# SM 18:0;O2/22:0

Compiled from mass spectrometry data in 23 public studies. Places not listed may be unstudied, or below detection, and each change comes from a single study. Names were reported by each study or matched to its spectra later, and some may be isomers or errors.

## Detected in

* blood plasma (Homo sapiens)  5 studies
* blood plasma (Mus musculus)  4 studies
* liver (Homo sapiens)  1 study
* urine (Homo sapiens)  1 study
* esophagus (Homo sapiens)  1 study
* Jurkat cells (Homo sapiens)  1 study
* activated T cell blasts (Homo sapiens)  1 study
* HT-1080 cells (Homo sapiens)  1 study
* brain (Mesocricetus auratus)  1 study
* kidney (Mus musculus)  1 study
* heart (Mus musculus)  1 study
* RAW264.7 cells (Mus musculus)  1 study
* blood serum (Mus musculus)  1 study
* cortical neurons (Mus musculus)  1 study
* lung (Mus musculus)  1 study
* lung (Mus musculus with Mycobacterium tuberculosis)  1 study
* inguinal adipose tissue (Mus musculus)  1 study
* perigonadal adipose tissue (Mus musculus)  1 study
* heart ventricle (Mus musculus)  1 study
* blood plasma (Rattus norvegicus)  1 study

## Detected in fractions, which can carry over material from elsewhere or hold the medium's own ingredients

* skeletal muscle, mitochondria (Homo sapiens)  1 study
* RAW264.7 cells, plasma membrane (Mus musculus)  1 study
* heart, mitochondria (Mus musculus)  1 study
* kidney cortex, mitochondria (Rattus norvegicus)  1 study

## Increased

* alkylglycerol diet vs standard chow, in dilated cardiomyopathy [blood plasma of 26-week-old male mice]: 2× (n=8)
* alkylglycerol diet vs standard chow, in non-transgenic mice [ventricles of 26-week-old female mice]: 1.5× (n=11)

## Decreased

* cirrhosis vs normal liver histology [blood plasma from adult patients undergoing surgery]: 2.1× (n=20)
* deoxycholic acid in drinking water vs plain water, both on chow diet [serum of adult male C57BL/6 mice]: 1.6× (n=11)
* esophageal adenocarcinoma vs healthy normal esophagus [esophageal biopsy tissue from patients]: 1.6× (n=10)